Danio rerio Pre-mRNA-processing factor 40 homolog A (prpf40a)

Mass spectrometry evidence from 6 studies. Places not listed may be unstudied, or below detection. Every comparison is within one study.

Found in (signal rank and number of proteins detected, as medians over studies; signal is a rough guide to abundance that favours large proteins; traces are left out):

• PAC2 cells — rank 1500 of 6400 (1 study)
• liver — rank 2100 of 5200 (1 study)
• embryo — rank 1900 of 3800 (1 study)
• sperm — rank 2400 of 4700 (1 study)
• larval trunk — rank 3000 of 5700 (1 study)
• atrium — rank 3400 of 5300 (1 study)
• ventricle — rank 3500 of 5000 (1 study)